**Felis catus RPL6 (60S ribosomal protein L6) [M3W6M1]**

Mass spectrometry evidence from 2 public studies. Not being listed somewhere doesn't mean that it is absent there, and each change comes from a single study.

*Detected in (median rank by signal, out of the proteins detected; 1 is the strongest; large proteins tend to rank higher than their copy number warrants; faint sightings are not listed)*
- oocytes: #380 of 3200 (1 study)
- skeletal muscle: #820 of 2100 (1 study)
- connective tissue: #840 of 1800 (1 study)